# Non-structural maintenance of chromosomes element 4 (CELE_F14H3.6), Caenorhabditis elegans

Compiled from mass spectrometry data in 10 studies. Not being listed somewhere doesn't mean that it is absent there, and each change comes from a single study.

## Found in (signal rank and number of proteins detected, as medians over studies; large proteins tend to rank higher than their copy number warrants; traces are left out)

embryo	#800 of 1900 (1 study)
whole organism	#2800 of 4800 (4 studies, 2000 to 3200)
whole animal	#4100 of 6000 (1 study)

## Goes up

UV-B (60 mJ/cm2, 6 h) vs mock treatment, in whole L1 larvae of Caenorhabditis elegans lin-52(n771) mutants: 1.5-fold (n=5)
ufd-3 mutant vs wild type, in whole Caenorhabditis elegans worms: 2.3-fold (n=3)
day 5 vs day 1 of adulthood, wild type, in whole adult C. elegans worms: 2-fold (n=4)
adult day 12 vs adult day 2, both control RNAi, in whole adult Caenorhabditis elegans worms fed E. coli HT115: 2.7-fold (n=5)
200 µg/mL silica nanoparticles vs water mock control, in whole 4-day-old adult Caenorhabditis elegans EG1285 unc-47p::GFP GABAergic reporter worms: 1.8-fold (n=6)
cisplatin (300 ug/ml, 6 h) vs untreated, in sek-1 mutants, in 1-day-old adult Caenorhabditis elegans sek-1 mutant worms: 1.9-fold (n=4)